endou, Protein endoU, Xenopus tropicalis

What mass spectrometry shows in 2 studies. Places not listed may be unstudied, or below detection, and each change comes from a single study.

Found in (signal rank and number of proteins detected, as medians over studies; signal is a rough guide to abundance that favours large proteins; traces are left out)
- toe tip with claw | no. 260 of 2100 (1 study)
- toe tip | no. 430 of 2300 (1 study)
- back skin | no. 520 of 2100 (1 study)

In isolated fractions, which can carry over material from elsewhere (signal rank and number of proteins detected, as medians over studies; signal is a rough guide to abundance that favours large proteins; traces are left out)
- skin, stratum corneum | no. 140 of 1200 (1 study)

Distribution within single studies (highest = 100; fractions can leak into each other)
- toe tip with claw 100, toe tip 35, back skin 29

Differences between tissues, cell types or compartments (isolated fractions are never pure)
- Xenopus tropicalis | clawed inner toe tips vs back skin | 2.8x higher (n=3)